## Danio rerio THO complex subunit 2 (thoc2) [F1QXF4]

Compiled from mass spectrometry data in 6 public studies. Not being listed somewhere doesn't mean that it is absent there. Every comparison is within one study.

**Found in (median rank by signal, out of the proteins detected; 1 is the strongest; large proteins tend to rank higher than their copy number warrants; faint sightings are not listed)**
gastrointestinal tract: no. 430 of 1700 (1 study)
sperm: no. 990 of 4700 (1 study)
PAC2 cells: no. 1800 of 6400 (1 study)
liver: no. 2300 of 5200 (1 study)
larval trunk: no. 2900 of 5700 (1 study)
atrium: no. 3300 of 5300 (1 study)